## D-lactate dehydrogenase (cytochrome) (PA4772) in Pseudomonas aeruginosa

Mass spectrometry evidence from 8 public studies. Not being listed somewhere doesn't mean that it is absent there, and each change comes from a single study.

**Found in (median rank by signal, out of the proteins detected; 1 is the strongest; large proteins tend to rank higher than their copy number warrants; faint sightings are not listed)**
- cultured cells (Pseudomonas aeruginosa with Pseudomonas phage WCHPA-P1); rank 390 of 3400 (1 study)
- cultured cells; rank 630 of 3500 (6 studies, 280 to 1900)
- cultured cells (Pseudomonas aeruginosa with Pseudomonas phage phiKZ); rank 620 of 3000 (2 studies, 350 to 880)
- intracellular in epithelial cells (Pseudomonas aeruginosa with Homo sapiens); rank 1000 of 4200 (1 study)